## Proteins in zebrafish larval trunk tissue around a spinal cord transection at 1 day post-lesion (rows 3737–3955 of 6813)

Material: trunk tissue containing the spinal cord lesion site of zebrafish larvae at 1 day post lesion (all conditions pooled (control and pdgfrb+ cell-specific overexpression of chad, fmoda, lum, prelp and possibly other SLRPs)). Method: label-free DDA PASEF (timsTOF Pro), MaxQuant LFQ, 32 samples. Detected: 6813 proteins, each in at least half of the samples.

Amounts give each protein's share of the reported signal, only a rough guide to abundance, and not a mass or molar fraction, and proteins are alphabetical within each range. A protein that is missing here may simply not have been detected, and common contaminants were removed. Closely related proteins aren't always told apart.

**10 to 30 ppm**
SH3 domain-containing protein (A0A0G2KKE8); Uncharacterized protein (A0A0G2KMC2); Nup54 domain-containing protein (A0A2R8QAX6); Acetoacetyl-CoA synthetase (aacs) [A3QK15]; Alanine--tRNA ligase (aars2) [F1RAH7]; Abhydrolase domain-containing 17B, depalmitoylase (abhd17b) [A3KPQ6]; Acyl-CoA dehydrogenase family, member 11 (acad11) [F1RE17]; Angiotensin-converting enzyme (ace) [E7FFA5]; Apoptotic chromatin condensation inducer 1a (acin1a) [F1RAV6]; Acyl-CoA synthetase long chain family member 3a (acsl3a) [Q1LVA8]; Acetyl-coenzyme A synthetase (acss1) [F1QYS7].
Adenosine deaminase RNA-specific B1b (adarb1b) [E9QJK5]; Kynurenine formamidase (afmid) [Q566U4]; 1-acylglycerol-3-phosphate O-acyltransferase 3 (agpat3) [Q7ZWC9]; Ankyrin 2a, neuronal (ank2a) [E7F4G7]; Ankyrin repeat and MYND domain-containing 2a (ankmy2a) [F1QE34]; Amyloid beta A4 precursor protein-binding family B member 1-interacting protein (apbb1ip) [Q6PFT9]; Apolipoprotein A-IV a (apoa4a) [A0A0R4IU48]; Rac/Cdc42 guanine nucleotide exchange factor (GEF) 6 (arhgef6) [E7F836]; ADP-ribosylation factor-like 15b (arl15b) [F1RDR4]; ADP-ribosylation factor-like 9 (arl9) [F1QXC3]; Acetylserotonin O-methyltransferase-like (asmtl) [B0S731].
Bromodomain adjacent to zinc finger domain, 2A (baz2a) [A0A0R4IVN8]; Complement component 7a (c7a) [F1QM47]; Calpain 1, (mu/I) large subunit b (capn1b) [A5PMP1]; Vacuolar fusion protein CCZ1 homolog (ccz1) [Q803R2]; Si:ch1073-291c23.1 (ch1073-291c23.1) [F1Q7N1]; Chitinase domain-containing protein 1 (chid1) [Q7SYK0]; Charged multivesicular body protein 4b (chmp4b) [Q7ZVC4]; Probable cytosolic iron-sulfur protein assembly protein ciao1 (ciao1) [Q6P0D9]; Chloride conductance regulatory protein ICln (clns1a) [A0A0R4IJ12]; CoA synthase (coasy) [Q66HW0]; Collagen, type XVII, alpha 1a (col17a1a) [B8A4S4].
Collagen type VII alpha 1-like (col7a1l) [A0A0R4ITJ5]; Uncharacterized protein (crybg2) [A0A0G2L6V9]; Casein kinase 2, alpha prime polypeptide b (csnk2a2b) [E7FCZ6]; Coxsackievirus and adenovirus receptor homolog (cxadr) [Q90Y50]; m7GpppX diphosphatase (dcps) [F1R776]; RNA helicase (ddx31) [A2BFD2]; ATP-dependent RNA helicase DDX55 (ddx55) [Q8JHJ2]; Dehydrogenase/reductase (SDR family) member 11b (dhrs11b) [F1R5X7]; RNA helicase (dhx8) [A0A2R8QML1]; DIS3-like exonuclease 2 (dis3l2) [E7F350]; DnaJ (Hsp40) homolog, subfamily C, member 3 (dnajc3a) [Q6P0U6].
Dynamin GTPase (dnm1b) [E7FC95]; EH domain-binding protein 1-like 1b (ehbp1l1b) [E7FDY6]; EH-domain-containing 4 (ehd4) [F1QZ37]; Endonuclease (endog) [Q503Y0]; Ependymin (epd) [P17561]; Si:dkey-222l13.1 (erc1b) [F1QFN1]; Endoplasmic reticulum lectin 1 (erlec1) [A0A2R8QBF1]; Epithelial splicing regulatory protein 1 (esrp1) [A1L1G1]; Exocyst complex component 2 (exoc2) [Q5RGD7]; Exocyst complex component 8 (exoc8) [F1QE13]; Ribosomal RNA-processing protein 4 (exosc2) [F8W3K6].
Ribosomal RNA-processing protein 40 (exosc3) [Q4KMD2]; Fatty acid-binding protein 2 (fabp2) [Q9PRH9]; Fas (tnfrsf6)-associated via death domain (fadd) [A0A0R4IXF0]; Family with sequence similarity 120C (fam120c) [E9QJ40]; Niban apoptosis regulator 1b (fam129ab) [E7FC82]; Family with sequence similarity 49 member Bb (fam49bb) [Q6NYL6]; Protein FAM50A (fam50a) [Q568K9]; Pre-mRNA 3'-end-processing factor FIP1 (fip1l1) [Q5XJD3]; Protein farnesyltransferase subunit beta (fntb) [Q6IQG3]; Forkhead box K1 (foxk1) [Q7SYM1]; FERM domain-containing protein 8 (frmd8) [E7F221].
Ferritin (fth1b) [Q66HX7]; GTPase-activating protein (SH3 domain)-binding protein 2 (g3bp2) [A1L1U3]; E4tf1-60 transcription factor (gabpa) [Q9I9E8]; GTPase-activating protein and VPS9 domains 1 (gapvd1) [E7F237]; G kinase-anchoring protein 1 (gkap1) [Q6NWC9]; Glycolipid transfer protein (gltp) [A2BG43]; Glucosamine (UDP-N-acetyl)-2-epimerase/N-acetylmannosamine kinase (gne) [A0A0R4II12]; Guanine nucleotide-binding protein subunit gamma (gng12a) [A0A0R4IHM6]; Haloacid dehalogenase-like hydrolase domain-containing protein 2 (hdhd2) [Q5BJJ5]; HECT domain-containing 3 (hectd3) [F1QF19]; HECT and RLD domain-containing E3 ubiquitin protein ligase 4 (herc4) [E7F700].
Hydroxysteroid 11-beta-dehydrogenase 1-like protein (hsd11b1l) [Q6PUF3]; Heat shock transcription factor 1 (hsf1) [Q1LXV0]; Putative hydroxypyruvate isomerase (hyi) [Q7T3H9]; Interferon-related developmental regulator 2 (ifrd2) [A0A0R4IV16]; Cation-independent mannose 6-phosphate receptor (igf2r) [Q2TTK0]; Tyrosine-protein kinase receptor (insra) [F1QNX5]; Integrator complex subunit 1 (ints1) [A0A0R4IJ75]; Integrator complex subunit 9 (ints9) [Q08BB6]; Iron-sulfur cluster assembly enzyme b (iscub) [F1QM53]; Integrin beta (itgb2) [E7FCN5]; Glutathione S-transferase LANCL1 (lancl1) [Q90ZL2].
RNA polymerase-associated protein LEO1 (leo1) [Q6NYV9]; LIM and calponin homology domains 1a (limch1a) [B8A4X7]; Synthesis of cytochrome C oxidase 1 (LOC796572) [E7FD19]; Large subunit GTPase 1 homolog (lsg1) [Q6NY89]; E3 ubiquitin-protein transferase MAEA (maea) [Q7SXR3]; Protein MAK16 homolog (mak16) [Q6NYD4]; Microtubule-associated protein 1Aa (map1aa) [A0A140LH51]; Microtubule-associated protein 1B (map1b) [B2ZZ14]; DNA helicase (mcm3l) [B8JKC1]; Mediator of RNA polymerase II transcription subunit 12 (med12) [Q2QCI8]; O-GlcNAcase (mgea5) [E7F547].
Mitoguardin 2 (miga2) [Q5BLE2]; Protein AF1q (mllt11) [A3KQS5]; Corrinoid adenosyltransferase (mmab) [A2BGN0]; Adenylyltransferase and sulfurtransferase MOCS3 (mocs3) [Q8AWD2]; Mortality factor 4-like 1 (morf4l1) [A8E7S8]; Mitochondrial ribosomal protein L20 (mrpl20) [F1QKE9]; 39S ribosomal protein L22, mitochondrial (mrpl22) [A0A2R8Q086]; Mitochondrial ribosomal protein S18C (mrps18c) [Q1LVP7]; ATP synthase F(0) complex subunit 8 (mt-atp8) [Q9MIY6]; Myotubularin (mtm1) [F8W5H1]; Diphosphomevalonate decarboxylase (mvd) [Q5U403].
Myozenin 3a (myoz3a) [F1QTP7]; Neurocalcin-delta A (ncalda) [A9JTH1]; Protein NDRG3 (ndrg3a) [Q7SY38]; NADH dehydrogenase [ubiquinone] 1 alpha subcomplex subunit 11 (ndufa11) [Q7SXE9]; Exo-alpha-sialidase (neu1) [Q1LWP9]; Neurofibromin 2b (merlin) (nf2b) [Q6Q413]; MKI67 FHA domain-interacting nucleolar phosphoprotein (nifk) [Q8JIY8]; Nipped-B-like protein B (nipblb) [F1QBY1]; NudC domain-containing 3 (nudcd3) [A0A0R4IY34]; Nudix (nucleoside diphosphate-linked moiety X)-type motif 9 (nudt9) [F1QL34]; Protein kinase C and casein kinase substrate in neurons protein 1 (pacsin1a) [A0A2R9YJM4].
RNA polymerase II-associated factor 1 homolog (paf1) [Q4U0S5]; Paralemmin 1a (palm1a) [E9QIM7]; PAN2-PAN3 deadenylation complex subunit PAN3 (pan3) [E7EXP6]; Pantothenate kinase 4 (inactive) (pank4) [A0A0R4IK68]; Poly(A)-specific ribonuclease PARN (parn) [Q7ZU92]; Pdgfa-associated protein 1a (pdap1a) [Q7SZD2]; Programmed cell death protein 10-A (pdcd10a) [Q6PHH3]; PDZ and LIM domain 3b (pdlim3b) [Q0PWB8]; Protein pelota homolog (pelo) [Q7ZWC4]; Uncharacterized protein (phip) [A0A2R8RQ90]; Pyruvate kinase (pklr) [E7F9R3].
Plakophilin 1b (pkp1b) [E7FBR0]; 1-phosphatidylinositol 4,5-bisphosphate phosphodiesterase delta-3-A (plcd3a) [A5D6R3]; Phosphoinositide phospholipase C (plcl1) [F1Q7A3]; Plexin A1a (plxna1a) [A0A140LGG1]; Polynucleotide kinase 3-phosphatase (pnkp) [A0A0R4IRS4]; Patatin-like phospholipase domain-containing 7b (pnpla7b) [F1R677]; Peptidyl-prolyl cis-trans isomerase (ppil3) [Q6IQL3]; Serine/threonine-protein phosphatase (ppp3ca) [E9QD09]; Protein Z, vitamin K-dependent plasma glycoprotein a (proza) [F1Q5S2]; Proteasome assembly chaperone 2 (psmg2) [Q1LXS2]; Polypyrimidine tract-binding protein 2b (ptbp2b) [A5PM68].
Receptor-type tyrosine-protein phosphatase F (ptprf) [A4IFW2]; Peptidyl-tRNA hydrolase 1 homolog (ptrh1) [A0A0J9YJ62]; PWP2 small subunit processome component (pwp2h) [F1RAC4]; RNA-binding fox-1 homolog 2 (rbfox2) [F1QZC1]; RNA binding motif protein 12B (rbm12b) [E7F6E2]; RNA-binding protein 24 (rbm24) [Q76LC6]; Retinol-binding protein 1a, cellular (rbp5) [A0A0R4IDE4]; RNA terminal phosphate cyclase-like 1 (rcl1) [F1RAI8]; V-rel avian reticuloendotheliosis viral oncogene homolog A (rela) [B3DHW2]; RAB11-binding protein RELCH homolog (relch) [Q6P6Y1]; Ribonuclease (rnaseh2a) [Q6TNR0].
E3 ubiquitin protein ligase (rnf20) [F1R926]; Rho-associated protein kinase (rock2a) [Q90Y37]; Ras-related GTP-binding protein (rraga) [A0A0R4IC95]; Small monomeric GTPase (rras) [Q4V9D8]; Ribosomal RNA-processing 9, U3 small nucleolar RNA-binding protein (rrp9) [F1R3Q7]; SR-related CTD-associated factor 4a (scaf4a) [E7F4U8]; Signal peptidase complex catalytic subunit SEC11 (sec11a) [Q1LVK8]; SEC24 homolog B, COPII coat complex component (sec24b) [E7F715]; Selenoprotein N (selenon) [Q3Y4E2]; Sideroflexin-4 (sfxn4) [A8E7G5]; SH3-domain GRB2-like endophilin B2b (sh3glb2b) [Q802U5].
Small monomeric GTPase (si:ch1073-112i17.1) [A0A2R8Q259]; Uncharacterized protein C18orf19 homolog A (si:ch211-105d11.2) [Q1MTD4]; Si:ch211-125e6.12 protein (si:ch211-125e6.13) [B3DFJ9]; non-specific serine/threonine protein kinase (si:ch211-133n4.5) [Q6IQV0]; Ankyrin 1, erythrocytic a (si:ch211-173b16.3) [A0A0R4IN28]; methylcrotonoyl-CoA carboxylase (si:ch211-198n5.11) [A9C3S0]; alanine transaminase (si:ch211-217a12.1) [A0A0R4IKG8]; Si:ch211-218c6.8 (si:ch211-218c6.8) [Q1LUE2]; si:ch211-276i12.11 [A0A140LGC3]; Si:dkey-125i10.3 (si:dkey-125i10.3) [F8W2V3]; Si:dkey-15f17.8 (si:dkey-15f17.8) [B8A4F2].
Sulfurtransferase (si:dkey-165n16.1) [E7F1E2]; Si:dkey-16p6.1 (si:dkey-16p6.1) [A0A0R4IMJ6]; Si:dkey-202g17.3 (si:dkey-202g17.3) [X1WDW3]; Myogenesis-regulating glycosidase (putative) (si:dkey-228b2.5) [E7F1U0]; Si:dkey-241l7.4 (si:dkey-241l7.4) [Q5RG16]; Si:dkey-73p2.3 (si:dkey-73p2.4) [F1RBS9]; Si:dkeyp-110a12.4 (si:dkeyp-110a12.4) [E7F822]; Phospholipase D family, member 7 (si:dkeyp-110e4.6) [E9QJQ5]; Acyl-CoA thioesterase 15 (si:dkeyp-89c11.3) [F1REM1]; Na(+)/H(+) exchange regulatory cofactor NHE-RF (slc9a3r1) [Q6P2U7]; Sorting nexin 2 (snx2) [A0A0G2L9K3].
Sperm-associated antigen 7 homolog (spag7) [Q7SYJ9]; Serine palmitoyltransferase, long chain base subunit 1 (sptlc1) [Q502G6]; Placental syntaxin 4A (stx4) [Q7ZV18]; Synapsin I (syn1) [B0UXI4]; Spectrin repeat-containing, nuclear envelope 1a (syne1a) [F1QC38]; Spectrin repeat-containing, nuclear envelope 2b (syne2b) [F1QGB0]; Synaptotagmin (syt1a) [Q5TZ27]; RISC-loading complex subunit tarbp2 (tarbp2) [Q7SXR1]; Tcea1 protein (tcea1) [Q7T3C1]; Transforming growth factor beta (tgfb1a) [F1R741]; THO complex subunit 6 homolog (thoc6) [Q5XJS5].
Thy-1 cell surface antigen (thy1) [A2BFD8]; Mitochondrial import inner membrane translocase subunit Tim8 A (timm8a) [Q6DEM5]; Transmembrane emp24 protein transport domain containing 5 (tmed5) [Q7T2E9]; Transmembrane protein 14C (tmem14c) [Q0P436]; Tumor necrosis factor, alpha-induced protein 8-like protein 2 B (tnfaip8l2b) [Q7T364]; Tumor necrosis factor receptor type 1-associated DEATH domain protein (tradd) [Q9I9N5]; Trafficking protein particle complex 2-like (trappc2l) [A0A2R8S035]; tRNA methyltransferase 2 homolog A (trmt2a) [A2BEG2]; Tumor susceptibility 101a (tsg101a) [F1QGE6]; UDP-glucuronosyltransferase (ugt5g1) [B0JZM6]; Ubiquitin-specific peptidase 19 (usp19) [F1RCS0].
Ubiquitin-specific peptidase 28 (usp28) [E7FD72]; Protein VAC14 homolog (vac14) [Q66L58]; von Willebrand factor A domain-containing protein 8 (vwa8) [B0R0T1]; WD repeat domain 46 (wdr46) [F1QRH4]; Wu:fc93h12 (wu:fc93h12) [A0A2R8RIL8]; Palmitoyltransferase ZDHHC17 (zdhhc17) [A5WVX9]; Uncharacterized protein LOC450036 (zgc:101765) [Q5XJM7]; zgc:113307 [A0A2R8RKT8]; Neoverrucotoxin subunit alpha (zgc:171679) [A3KQG8]; ER membrane protein complex subunit 3 (zgc:86609) [B0V1B5].